BGLU27 – Beta-glucosidase 27 in Oryza sativa

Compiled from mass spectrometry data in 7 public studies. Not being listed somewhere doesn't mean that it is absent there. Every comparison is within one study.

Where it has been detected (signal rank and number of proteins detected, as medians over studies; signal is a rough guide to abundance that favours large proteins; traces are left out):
- leaf	rank 630 of 6200 (5 studies, 500 to 2500)
- shoot	rank 950 of 4300 (1 study)
- shoot (Oryza sativa with Rhizoctonia solani)	rank 1000 of 4300 (1 study)
- seedling	rank 1400 of 4200 (1 study)
- leaf (Oryza sativa with Magnaporthe oryzae)	rank 1400 of 2300 (1 study)

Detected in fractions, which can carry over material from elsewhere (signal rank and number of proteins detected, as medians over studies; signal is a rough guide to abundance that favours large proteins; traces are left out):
- shoot, extracellular vesicles (Oryza sativa with Rhizoctonia solani)	rank 820 of 3300 (1 study)
- shoot, extracellular vesicles	rank 970 of 3900 (1 study)